== Ser/Thr protein phosphatase (NCU07590) in Neurospora crassa ==

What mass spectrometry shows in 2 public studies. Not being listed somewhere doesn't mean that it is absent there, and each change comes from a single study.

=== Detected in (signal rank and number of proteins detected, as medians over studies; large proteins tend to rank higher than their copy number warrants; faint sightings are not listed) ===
• cultured cells | #1400 of 3600 (1 study)
• mycelium | #1700 of 3600 (1 study)
• conidia | #2100 of 3600 (1 study)